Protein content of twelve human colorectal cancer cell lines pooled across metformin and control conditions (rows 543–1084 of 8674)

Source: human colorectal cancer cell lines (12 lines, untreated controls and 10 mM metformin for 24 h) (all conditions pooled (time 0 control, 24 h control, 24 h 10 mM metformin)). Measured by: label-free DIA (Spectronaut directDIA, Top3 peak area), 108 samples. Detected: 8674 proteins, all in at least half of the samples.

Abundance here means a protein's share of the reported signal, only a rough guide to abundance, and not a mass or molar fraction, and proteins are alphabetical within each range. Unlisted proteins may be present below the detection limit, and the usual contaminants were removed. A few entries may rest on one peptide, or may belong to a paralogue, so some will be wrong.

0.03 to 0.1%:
ADRM1, Proteasomal ubiquitin receptor ADRM1
AK5, Adenylate kinase isoenzyme 5
CDV3, Protein CDV3 homolog
COPA, Coatomer subunit alpha
CPSF6, Cleavage and polyadenylation specificity factor subunit 6
DDB1, DNA damage-binding protein 1
EEA1, Early endosome antigen 1
ERO1A, ERO1-like protein alpha
GCN1, Stalled ribosome sensor GCN1
GFPT2, Glutamine--fructose-6-phosphate aminotransferase [isomerizing] 2
HDGFL2, Hepatoma-derived growth factor-related protein 2
HDLBP, Vigilin
HSD17B10, 3-hydroxyacyl-CoA dehydrogenase type-2
INO80, Chromatin-remodeling ATPase INO80
KHDRBS3, KH domain-containing, RNA-binding, signal transduction-associated protein 3
LUC7L2, Putative RNA-binding protein Luc7-like 2
OTUB1, Ubiquitin thioesterase OTUB1
PFKP, ATP-dependent 6-phosphofructokinase, platelet type
PHGDH, D-3-phosphoglycerate dehydrogenase
PPP2R1A, Serine/threonine-protein phosphatase 2A 65 kDa regulatory subunit A alpha isoform
PSMA6, Proteasome subunit alpha type-6
PSMC2, 26S proteasome regulatory subunit 7
PSMD1, 26S proteasome non-ATPase regulatory subunit 1
PSMD11, 26S proteasome non-ATPase regulatory subunit 11
QARS1, Glutamine--tRNA ligase
RBM39, RNA-binding protein 39
SOD2, Superoxide dismutase [Mn], mitochondrial
SPTBN1, Spectrin beta chain, non-erythrocytic 1
TRA2B, Transformer-2 protein homolog beta
UQCRC1, Cytochrome b-c1 complex subunit 1, mitochondrial
WDR77, Methylosome protein WDR77

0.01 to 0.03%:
AARS1, Alanine--tRNA ligase, cytoplasmic
ABCC3, ATP-binding cassette sub-family C member 3
ABRACL, Costars family protein ABRACL
ACADVL, Very long-chain specific acyl-CoA dehydrogenase, mitochondrial
ACAT1, Acetyl-CoA acetyltransferase, mitochondrial
ACAT2, Acetyl-CoA acetyltransferase, cytosolic
ACIN1, Apoptotic chromatin condensation inducer in the nucleus
ACO2, Aconitate hydratase, mitochondrial
ACOT7, Cytosolic acyl coenzyme A thioester hydrolase
ACTR1B, Beta-centractin
ACTR2, Actin-related protein 2
ADAR, Double-stranded RNA-specific adenosine deaminase
ADH5, Alcohol dehydrogenase class-3
ADK, Adenosine kinase
ADSS2, Adenylosuccinate synthetase isozyme 2
AGR2, Anterior gradient protein 2 homolog
AGR3, Anterior gradient protein 3
AHSA1, Activator of 90 kDa heat shock protein ATPase homolog 1
AIFM1, Apoptosis-inducing factor 1, mitochondrial
AIMP2, Aminoacyl tRNA synthase complex-interacting multifunctional protein 2
AK1, Adenylate kinase isoenzyme 1
ALDH18A1, Delta-1-pyrroline-5-carboxylate synthase
ALDH1A1, Aldehyde dehydrogenase 1A1
ALDH9A1, 4-trimethylaminobutyraldehyde dehydrogenase
ALDOC, Fructose-bisphosphate aldolase C
ANP32D, Acidic leucine-rich nuclear phosphoprotein 32 family member D
ANXA7, Annexin A7
AP2A1, AP-2 complex subunit alpha-1
AP2M1, AP-2 complex subunit mu
APEH, Acylamino-acid-releasing enzyme
API5, Apoptosis inhibitor 5
APMAP, Adipocyte plasma membrane-associated protein
ARF5, ADP-ribosylation factor 5
ARFGAP1, ADP-ribosylation factor GTPase-activating protein 1
ARGLU1, Arginine and glutamate-rich protein 1
ARHGAP1, Rho GTPase-activating protein 1
ARPC1B, Actin-related protein 2/3 complex subunit 1B
ARPC2, Actin-related protein 2/3 complex subunit 2
ARPC3, Actin-related protein 2/3 complex subunit 3
ARPC5, Actin-related protein 2/3 complex subunit 5
ASMTL, Probable bifunctional dTTP/UTP pyrophosphatase/methyltransferase protein
ASNS, Asparagine synthetase [glutamine-hydrolyzing]
ASS1, Argininosuccinate synthase
ATAD3A, ATPase family AAA domain-containing protein 3A
ATP1B1, Sodium/potassium-transporting ATPase subunit beta-1
ATP1B3, Sodium/potassium-transporting ATPase subunit beta-3
ATP2A2, Sarcoplasmic/endoplasmic reticulum calcium ATPase 2
ATP2A3, Sarcoplasmic/endoplasmic reticulum calcium ATPase 3
ATP5IF1, ATPase inhibitor, mitochondrial
ATP5ME, ATP synthase F(0) complex subunit e, mitochondrial
ATP5MF, ATP synthase F(0) complex subunit f, mitochondrial
ATP5MG, ATP synthase F(0) complex subunit g, mitochondrial
ATP5PB, ATP synthase peripheral stalk subunit b, mitochondrial
ATP5PO, ATP synthase peripheral stalk subunit OSCP, mitochondrial
ATP6V1B2, V-type proton ATPase subunit B, brain isoform
ATRIP, ATR-interacting protein
ATXN2L, Ataxin-2-like protein
BAG6, Large proline-rich protein BAG6
BCAP31, B-cell receptor-associated protein 31
BCCIP, BRCA2 and CDKN1A-interacting protein
BLVRA, Biliverdin reductase A
BLVRB, Flavin reductase (NADPH)
BTF3, Transcription factor BTF3
BTF3L4, Transcription factor BTF3 homolog 4
C16orf46, Uncharacterized protein C16orf46
CACYBP, Calcyclin-binding protein
CAPN6, Calpain-6
CAPNS1, Calpain small subunit 1
CAPRIN1, Caprin-1
CAPZA1, F-actin-capping protein subunit alpha-1
CARS1, Cysteine--tRNA ligase, cytoplasmic
CAST, Calpastatin
CAT, Catalase
CBFB, Core-binding factor subunit beta
CCAR1, Cell division cycle and apoptosis regulator protein 1
CCAR2, Cell cycle and apoptosis regulator protein 2
CCDC124, Coiled-coil domain-containing protein 124
CCDC6, Coiled-coil domain-containing protein 6
CD2AP, CD2-associated protein
CD63, CD63 antigen
CDC5L, Cell division cycle 5-like protein
CDH1, Cadherin-1
CHCHD2, Coiled-coil-helix-coiled-coil-helix domain-containing protein 2
CHPF, Chondroitin sulfate synthase 2
CLDN3, Claudin-3
CLDN4, Claudin-4
CLINT1, Clathrin interactor 1
CLPTM1, Putative lipid scramblase CLPTM1
CLTA, Clathrin light chain A
CLTB, Clathrin light chain B
CLTCL1, Clathrin heavy chain 2
CMPK1, UMP-CMP kinase
CNDP2, Cytosolic non-specific dipeptidase
CNPY2, Protein canopy homolog 2
COASY, Bifunctional coenzyme A synthase
COLGALT1, Procollagen galactosyltransferase 1
COPB1, Coatomer subunit beta
COPG1, Coatomer subunit gamma-1
COPZ1, Coatomer subunit zeta-1
CORO1C, Coronin-1C
COX6B1, Cytochrome c oxidase subunit 6B1
COX7B, Cytochrome c oxidase subunit 7B, mitochondrial
CPNE1, Copine-1
CPNE3, Copine-3
CRYZ, Quinone oxidoreductase
CSNK2B, Casein kinase II subunit beta
CSTB, Cystatin-B
CSTF2, Cleavage stimulation factor subunit 2
CTBP1, C-terminal-binding protein 1
CTNNB1, Catenin beta-1
CTNNBL1, Beta-catenin-like protein 1
CTNND1, Catenin delta-1
CUTA, Protein CutA
CYC1, Cytochrome c1, heme protein, mitochondrial
CYCS, Cytochrome c
DAZAP1, DAZ-associated protein 1
DCTPP1, dCTP pyrophosphatase 1
DDT, D-dopachrome decarboxylase
DDX21, Nucleolar RNA helicase 2
DDX3X, ATP-dependent RNA helicase DDX3X
DDX42, ATP-dependent RNA helicase DDX42
DDX46, Probable ATP-dependent RNA helicase DDX46
DDX6, Probable ATP-dependent RNA helicase DDX6
DECR1, 2,4-dienoyl-CoA reductase [(3E)-enoyl-CoA-producing], mitochondrial
DEK, Protein DEK
DIAPH1, Protein diaphanous homolog 1
DLAT, Dihydrolipoyllysine-residue acetyltransferase component of pyruvate dehydrogenase complex, mitochondrial
DLD, Dihydrolipoyl dehydrogenase, mitochondrial
DLST, Dihydrolipoyllysine-residue succinyltransferase component of 2-oxoglutarate dehydrogenase complex, mitochondrial
DNAJA1, DnaJ homolog subfamily A member 1
DNAJB1, DnaJ homolog subfamily B member 1
DNM1L, Dynamin-1-like protein
DNM2, Dynamin-2
DPM1, Dolichol-phosphate mannosyltransferase subunit 1
DPYSL3, Dihydropyrimidinase-related protein 3
DSG2, Desmoglein-2
DSP, Desmoplakin
DSTN, Destrin
DTX3L, E3 ubiquitin-protein ligase DTX3L
ECH1, Delta(3,5)-Delta(2,4)-dienoyl-CoA isomerase, mitochondrial
ECI1, Enoyl-CoA delta isomerase 1, mitochondrial
EDF1, Endothelial differentiation-related factor 1
EEF1D, Elongation factor 1-delta
EHD4, EH domain-containing protein 4
EIF2A, Eukaryotic translation initiation factor 2A
EIF3F, Eukaryotic translation initiation factor 3 subunit F
EIF3H, Eukaryotic translation initiation factor 3 subunit H
EIF3M, Eukaryotic translation initiation factor 3 subunit M
EIF4A3, Eukaryotic initiation factor 4A-III
EIF4G2, Eukaryotic translation initiation factor 4 gamma 2
EIF5, Eukaryotic translation initiation factor 5
EIF5B, Eukaryotic translation initiation factor 5B
ELAVL1, ELAV-like protein 1
ELOC, Elongin-C
EMD, Emerin
EMG1, Ribosomal RNA small subunit methyltransferase NEP1
EMILIN2, EMILIN-2
ENO3, Beta-enolase
ENSA, Alpha-endosulfine
EPB41, Protein 4.1
EPB41L1, Band 4.1-like protein 1
EPCAM, Epithelial cell adhesion molecule
EPHB6, Ephrin type-B receptor 6
EPS8L2, Epidermal growth factor receptor kinase substrate 8-like protein 2
ESD, S-formylglutathione hydrolase
ESYT1, Extended synaptotagmin-1
FABP1, Fatty acid-binding protein, liver
FAM120A, Constitutive coactivator of PPAR-gamma-like protein 1
FARSA, Phenylalanine--tRNA ligase alpha subunit
FARSB, Phenylalanine--tRNA ligase beta subunit
FAT2, Protocadherin Fat 2
FBL, rRNA 2'-O-methyltransferase fibrillarin
FBXL2, F-box/LRR-repeat protein 2
FCGR1A/FCGR1BP, High affinity immunoglobulin gamma Fc receptor I
FEN1, Flap endonuclease 1
FERRY3, Ferry endosomal RAB5 effector complex subunit 3
FKBP2, Peptidyl-prolyl cis-trans isomerase FKBP2
FXR1, RNA-binding protein FXR1
G3BP2, Ras GTPase-activating protein-binding protein 2
GALE, UDP-glucose 4-epimerase
GDI1, Rab GDP dissociation inhibitor alpha
GET3, ATPase GET3
GFM1, Elongation factor G, mitochondrial
GFPT1, Glutamine--fructose-6-phosphate aminotransferase [isomerizing] 1
GGCT, Gamma-glutamylcyclotransferase
GHITM, Growth hormone-inducible transmembrane protein
GLS, Glutaminase kidney isoform, mitochondrial
GLUD1, Glutamate dehydrogenase 1, mitochondrial
GMPS, GMP synthase [glutamine-hydrolyzing]
GNAO1, Guanine nucleotide-binding protein G(o) subunit alpha
GNPDA1, Glucosamine-6-phosphate deaminase 1
GPD2, Glycerol-3-phosphate dehydrogenase, mitochondrial
GPR89A/GPR89B, Golgi pH regulator A
GSN, Gelsolin
GSPT1, Eukaryotic peptide chain release factor GTP-binding subunit ERF3A
GSS, Glutathione synthetase
GSTK1, Glutathione S-transferase kappa 1
H2BC20P/H2BC19P, Putative histone H2B type 2-C
HACD3, Very-long-chain (3R)-3-hydroxyacyl-CoA dehydratase 3
HADH, Hydroxyacyl-coenzyme A dehydrogenase, mitochondrial
HARS1, Histidine--tRNA ligase, cytoplasmic
HIGD1A, HIG1 domain family member 1A, mitochondrial
HLA-B, HLA class I histocompatibility antigen, B alpha chain
HLA-C, HLA class I histocompatibility antigen, C alpha chain
HMGB2, High mobility group protein B2
HMGB3, High mobility group protein B3
HNRNPA0, Heterogeneous nuclear ribonucleoprotein A0
HNRNPH2, Heterogeneous nuclear ribonucleoprotein H2
HNRNPR, Heterogeneous nuclear ribonucleoprotein R
HNRNPUL1, Heterogeneous nuclear ribonucleoprotein U-like protein 1
HNRNPUL2, Heterogeneous nuclear ribonucleoprotein U-like protein 2
HSD17B4, Peroxisomal multifunctional enzyme type 2
HSP90AB3P, Putative heat shock protein HSP 90-beta-3
HSPA1L, Heat shock 70 kDa protein 1-like
HSPH1, Heat shock protein 105 kDa
HYOU1, Hypoxia up-regulated protein 1
IARS2, Isoleucine--tRNA ligase, mitochondrial
IMMT, MICOS complex subunit MIC60
IPO4, Importin-4
IPO5, Importin-5
IQSEC1, IQ motif and SEC7 domain-containing protein 1
ITGA6, Integrin alpha-6
ITPR1, Inositol 1,4,5-trisphosphate-gated calcium channel ITPR1
IVD, Isovaleryl-CoA dehydrogenase, mitochondrial
JPT2, Jupiter microtubule associated homolog 2
JUP, Junction plakoglobin
KHDRBS1, KH domain-containing, RNA-binding, signal transduction-associated protein 1
KIF5B, Kinesin-1 heavy chain
KPNA2, Importin subunit alpha-1
KPNA4, Importin subunit alpha-3
KPNA6, Importin subunit alpha-7
KRT20, Keratin, type I cytoskeletal 20
L1CAM, Neural cell adhesion molecule L1
LAD1, Ladinin-1
LAP3, Cytosol aminopeptidase
LGALS3BP, Galectin-3-binding protein
LIMA1, LIM domain and actin-binding protein 1
LIMD1, LIM domain-containing protein 1
LMO7, LIM domain only protein 7
LONP1, Lon protease homolog, mitochondrial
LRPAP1, Alpha-2-macroglobulin receptor-associated protein
LRRC3, Leucine-rich repeat-containing protein 3
LRRFIP1, Leucine-rich repeat flightless-interacting protein 1
LSM4, U6 snRNA-associated Sm-like protein LSm4
LSM7, U6 snRNA-associated Sm-like protein LSm7
LTA4H, Leukotriene A-4 hydrolase
LUC7L3, Luc7-like protein 3
LYPLA1, Acyl-protein thioesterase 1
MACROH2A1, Core histone macro-H2A.1
MAGOHB, Protein mago nashi homolog 2
MAL2, Protein MAL2
MAN2A2, Alpha-mannosidase 2x
MAOA, Amine oxidase [flavin-containing] A
MAP7, Ensconsin
MAPK1, Mitogen-activated protein kinase 1
MAPK6, Mitogen-activated protein kinase 6
MAPRE3, Microtubule-associated protein RP/EB family member 3
MARCKS, Myristoylated alanine-rich C-kinase substrate
MARCKSL1, MARCKS-related protein
MAT2B, Methionine adenosyltransferase 2 subunit beta
MBNL3, Muscleblind-like protein 3
MCM2, DNA replication licensing factor MCM2
MCM5, DNA replication licensing factor MCM5
MCM6, DNA replication licensing factor MCM6
MCTS1, Malignant T-cell-amplified sequence 1
MESD, LRP chaperone MESD
METTL1, tRNA (guanine-N(7)-)-methyltransferase
MNT, Max-binding protein MNT
MOGS, Mannosyl-oligosaccharide glucosidase
MRPS34, Small ribosomal subunit protein mS34
MSN, Moesin
MTCH2, Mitochondrial carrier homolog 2
MTDH, Protein LYRIC
MTHFD1L, Monofunctional C1-tetrahydrofolate synthase, mitochondrial
MYDGF, Myeloid-derived growth factor
MYG1, MYG1 exonuclease
MYL6, Myosin light polypeptide 6
MYL6B, Myosin light chain 6B
MYO5B, Unconventional myosin-Vb
MYO9A, Unconventional myosin-IXa
NACA, Nascent polypeptide-associated complex subunit alpha, muscle-specific form
NANS, N-acetylneuraminate-9-phosphate synthase
NAP1L1, Nucleosome assembly protein 1-like 1
NAPA, Alpha-soluble NSF attachment protein
NAPRT, Nicotinate phosphoribosyltransferase
NARS1, Asparagine--tRNA ligase, cytoplasmic
NCSTN, Nicastrin
NDUFA4, Cytochrome c oxidase subunit NDUFA4
NDUFA9, NADH dehydrogenase [ubiquinone] 1 alpha subcomplex subunit 9, mitochondrial
NDUFB11, NADH dehydrogenase [ubiquinone] 1 beta subcomplex subunit 11, mitochondrial
NDUFS1, NADH-ubiquinone oxidoreductase 75 kDa subunit, mitochondrial
NDUFS2, NADH dehydrogenase [ubiquinone] iron-sulfur protein 2, mitochondrial
NDUFS3, NADH dehydrogenase [ubiquinone] iron-sulfur protein 3, mitochondrial
NIBAN2, Protein Niban 2
NIPBL, Nipped-B-like protein
NIT2, Omega-amidase NIT2
NNT, NAD(P) transhydrogenase, mitochondrial
NOLC1, Nucleolar and coiled-body phosphoprotein 1
NOMO1, BOS complex subunit NOMO1
NOP58, Nucleolar protein 58
NRP1, Neuropilin-1
NSUN2, RNA cytosine C(5)-methyltransferase NSUN2
NTM, Neurotrimin
NUCKS1, Nuclear ubiquitous casein and cyclin-dependent kinase substrate 1
NUDT5, ADP-sugar pyrophosphatase
NUMA1, Nuclear mitotic apparatus protein 1
NUP98, Nuclear pore complex protein Nup98-Nup96
OAT, Ornithine aminotransferase, mitochondrial
OGDH, 2-oxoglutarate dehydrogenase complex component E1
OSBP, Oxysterol-binding protein 1
PABPC4, Polyadenylate-binding protein 4
PABPN1, Polyadenylate-binding protein 2
PAK2, Serine/threonine-protein kinase PAK 2
PALD1, Paladin
PCNP, PEST proteolytic signal-containing nuclear protein
PDCD10, Programmed cell death protein 10
PDCD6, Programmed cell death protein 6
PDCD6IP, Programmed cell death 6-interacting protein
PDHB, Pyruvate dehydrogenase E1 component subunit beta, mitochondrial
PEPD, Xaa-Pro dipeptidase
PGM2, Phosphopentomutase
PKP3, Plakophilin-3
PLS1, Plastin-1
PMPCA, Mitochondrial-processing peptidase subunit alpha
PMPCB, Mitochondrial-processing peptidase subunit beta
PNN, Pinin
PNPT1, Polyribonucleotide nucleotidyltransferase 1, mitochondrial
POR, NADPH--cytochrome P450 reductase
POTEI, POTE ankyrin domain family member I
PPAT, Amidophosphoribosyltransferase
PPP1CB, Serine/threonine-protein phosphatase PP1-beta catalytic subunit
PPP2R3A, Serine/threonine-protein phosphatase 2A regulatory subunit B'' subunit alpha
PQBP1, Polyglutamine-binding protein 1
PRDX4, Peroxiredoxin-4
PRMT5, Protein arginine N-methyltransferase 5
PRPF4, U4/U6 small nuclear ribonucleoprotein Prp4
PRPF40A, Pre-mRNA-processing factor 40 homolog A
PRRC2C, Protein PRRC2C
PSAT1, Phosphoserine aminotransferase
PSMA2, Proteasome subunit alpha type-2
PSMA5, Proteasome subunit alpha type-5
PSMB3, Proteasome subunit beta type-3
PSMB4, Proteasome subunit beta type-4
PSMB7, Proteasome subunit beta type-7
PSMC1, 26S proteasome regulatory subunit 4
PSMC3, 26S proteasome regulatory subunit 6A
PSMC5, 26S proteasome regulatory subunit 8
PSMC6, 26S proteasome regulatory subunit 10B
PSMD12, 26S proteasome non-ATPase regulatory subunit 12
PSMD13, 26S proteasome non-ATPase regulatory subunit 13
PSMD2, 26S proteasome non-ATPase regulatory subunit 2
PSMD3, 26S proteasome non-ATPase regulatory subunit 3
PSMD6, 26S proteasome non-ATPase regulatory subunit 6
PSMD7, 26S proteasome non-ATPase regulatory subunit 7
PSMD8, 26S proteasome non-ATPase regulatory subunit 8
PSME2, Proteasome activator complex subunit 2
PSME3, Proteasome activator complex subunit 3
PSPC1, Paraspeckle component 1
PTPA, Serine/threonine-protein phosphatase 2A activator
PYGB, Glycogen phosphorylase, brain form
RAB10, Ras-related protein Rab-10
RAB11B, Ras-related protein Rab-11B
RAB1A, Ras-related protein Rab-1A
RAB1B, Ras-related protein Rab-1B
RAB21, Ras-related protein Rab-21
RAB26, Ras-related protein Rab-26
RAB2A, Ras-related protein Rab-2A
RAB5A, Ras-related protein Rab-5A
RAB5C, Ras-related protein Rab-5C
RABL6, Rab-like protein 6
RAI1, Retinoic acid-induced protein 1
RALB, Ras-related protein Ral-B
RANGAP1, Ran GTPase-activating protein 1
RARS1, Arginine--tRNA ligase, cytoplasmic
RBM10, RNA-binding protein 10
RBM12, RNA-binding protein 12
RBM4B, RNA-binding protein 4B
RBX1, E3 ubiquitin-protein ligase RBX1
RCN1, Reticulocalbin-1
RECQL, ATP-dependent DNA helicase Q1
RNF114, E3 ubiquitin-protein ligase RNF114
RNPS1, RNA-binding protein with serine-rich domain 1
RPA1, Replication protein A 70 kDa DNA-binding subunit
RPL18, Large ribosomal subunit protein eL18
RPL18A, Large ribosomal subunit protein eL20
RPL21, Large ribosomal subunit protein eL21
RPL26, Large ribosomal subunit protein uL24
RPL30, Large ribosomal subunit protein eL30
RPL32, Large ribosomal subunit protein eL32
RPL35, Large ribosomal subunit protein uL29
RPL38, Large ribosomal subunit protein eL38
RPS23, Small ribosomal subunit protein uS12
RPS27, Small ribosomal subunit protein eS27
RPS8, Small ribosomal subunit protein eS8
RRS1, Ribosome biogenesis regulatory protein homolog
RSL1D1, Ribosomal L1 domain-containing protein 1
RTCB, RNA-splicing ligase RtcB homolog
RUVBL1, RuvB-like 1
S100P, Protein S100-P
SAFB, Scaffold attachment factor B1
SAFB2, Scaffold attachment factor B2
SAR1B, Small COPII coat GTPase SAR1B
SARS1, Serine--tRNA ligase, cytoplasmic
SART1, U4/U6.U5 tri-snRNP-associated protein 1
SART3, Spliceosome associated factor 3, U4/U6 recycling protein
SCD, Stearoyl-CoA desaturase
SCP2, Sterol carrier protein 2
SEC11A, Signal peptidase complex catalytic subunit SEC11A
SEC24C, Protein transport protein Sec24C
SEC31A, Protein transport protein Sec31A
SEC61B, Protein transport protein Sec61 subunit beta
SEC61G, Protein transport protein Sec61 subunit gamma
SEMA5B, Semaphorin-5B
SEPTIN11, Septin-11
SEPTIN2, Septin-2
SERPINH1, Serpin H1
SF1, Splicing factor 1
SF3A1, Splicing factor 3A subunit 1
SF3A3, Splicing factor 3A subunit 3
SF3B3, Splicing factor 3B subunit 3
SF3B6, Splicing factor 3B subunit 6
SFN, 14-3-3 protein sigma
SFXN1, Sideroflexin-1
SGTA, Small glutamine-rich tetratricopeptide repeat-containing protein alpha
SH3BGRL3, SH3 domain-binding glutamic acid-rich-like protein 3
SKP1, S-phase kinase-associated protein 1
SLC12A2, Solute carrier family 12 member 2
SLC25A13, Electrogenic aspartate/glutamate antiporter SLC25A13, mitochondrial
SLC25A24, Mitochondrial adenyl nucleotide antiporter SLC25A24
SLC2A1, Solute carrier family 2, facilitated glucose transporter member 1
SNRNP200, U5 small nuclear ribonucleoprotein 200 kDa helicase
SNRPA, U1 small nuclear ribonucleoprotein A
SORD, Sorbitol dehydrogenase
SPR, Sepiapterin reductase
SPTAN1, Spectrin alpha chain, non-erythrocytic 1
SQOR, Sulfide:quinone oxidoreductase, mitochondrial
SQSTM1, Sequestosome-1
SRM, Spermidine synthase
SRP14, Signal recognition particle 14 kDa protein
SRP68, Signal recognition particle subunit SRP68
SRRM2, Serine/arginine repetitive matrix protein 2
SRRT, Serrate RNA effector molecule homolog
SRSF4, Serine/arginine-rich splicing factor 4
SSR1, Translocon-associated protein subunit alpha
SSR4, Translocon-associated protein subunit delta
STAU1, Double-stranded RNA-binding protein Staufen homolog 1
STRAP, Serine-threonine kinase receptor-associated protein
STT3A, Dolichyl-diphosphooligosaccharide--protein glycosyltransferase subunit STT3A
STT3B, Dolichyl-diphosphooligosaccharide--protein glycosyltransferase subunit STT3B
SUCLG1, Succinate--CoA ligase [ADP/GDP-forming] subunit alpha, mitochondrial
SUGT1, Protein SGT1 homolog
SUMO1, Small ubiquitin-related modifier 1
TARDBP, TAR DNA-binding protein 43
TCEA1, Transcription elongation factor A protein 1
TCERG1, Transcription elongation regulator 1
TCOF1, Treacle protein
TDO2, Tryptophan 2,3-dioxygenase
TDRD7, Tudor domain-containing protein 7
TECR, Very-long-chain enoyl-CoA reductase
TES, Testin
TFG, Protein TFG
TFRC, Transferrin receptor protein 1
TLN1, Talin-1
TM9SF3, Transmembrane 9 superfamily member 3
TMA7, Translation machinery-associated protein 7
TMCO1, Calcium load-activated calcium channel
TMED10, Transmembrane emp24 domain-containing protein 10
TMED9, Transmembrane emp24 domain-containing protein 9
TMSB10, Thymosin beta-10
TMX1, Thioredoxin-related transmembrane protein 1
TNPO1, Transportin-1
TOMM20, Mitochondrial import receptor subunit TOM20 homolog
TOMM40, Mitochondrial import receptor subunit TOM40 homolog
TPD52L2, Tumor protein D54
TPM4, Tropomyosin alpha-4 chain
TRIM25, E3 ubiquitin/ISG15 ligase TRIM25
TSFM, Elongation factor Ts, mitochondrial
TSPAN10, Tetraspanin-10
TSPAN8, Tetraspanin-8
TSPO, Translocator protein
TUT7, Terminal uridylyltransferase 7
TXNDC17, Thioredoxin domain-containing protein 17
TXNL1, Thioredoxin-like protein 1
U2AF1, Splicing factor U2AF 35 kDa subunit
U2AF2, Splicing factor U2AF 65 kDa subunit
UBA2, SUMO-activating enzyme subunit 2
UBE2D2, Ubiquitin-conjugating enzyme E2 D2
UBE2K, Ubiquitin-conjugating enzyme E2 K
UBE2M, NEDD8-conjugating enzyme Ubc12
UBE2V2, Ubiquitin-conjugating enzyme E2 variant 2
UBXN1, UBX domain-containing protein 1
UFD1, Ubiquitin recognition factor in ER-associated degradation protein 1
UGGT1, UDP-glucose:glycoprotein glucosyltransferase 1
UHRF2, E3 ubiquitin-protein ligase UHRF2
UMPS, Uridine 5'-monophosphate synthase
UPF1, Regulator of nonsense transcripts 1
UQCRC2, Cytochrome b-c1 complex subunit 2, mitochondrial
USO1, General vesicular transport factor p115
USP14, Ubiquitin carboxyl-terminal hydrolase 14
USP5, Ubiquitin carboxyl-terminal hydrolase 5
USP7, Ubiquitin carboxyl-terminal hydrolase 7
VARS1, Valine--tRNA ligase
WBP11, WW domain-binding protein 11
XPO1, Exportin-1
XRN2, 5'-3' exoribonuclease 2
YARS1, Tyrosine--tRNA ligase, cytoplasmic
YWHAG, 14-3-3 protein gamma
YWHAH, 14-3-3 protein eta
ZDHHC2, Palmitoyltransferase ZDHHC2
ZNF207, BUB3-interacting and GLEBS motif-containing protein ZNF207
ZYX, Zyxin